# RNA-binding protein, mRNA-processing factor 2a (rbpms2a), Danio rerio

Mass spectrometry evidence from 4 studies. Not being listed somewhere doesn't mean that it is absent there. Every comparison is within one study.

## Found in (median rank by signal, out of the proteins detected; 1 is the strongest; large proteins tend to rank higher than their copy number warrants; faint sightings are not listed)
- atrium; #2100 of 5300 (1 study)
- ventricle; #2200 of 5000 (1 study)
- embryo; #4300 of 7700 (1 study)
- larva; #4100 of 6000 (1 study)
- PAC2 cells; #4400 of 6400 (1 study)

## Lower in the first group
- day 18 (early stationary phase) vs day 7 (mid-exponential phase) [zebrafish PAC2 embryonic cell line cultured cells]: 2x (n=3)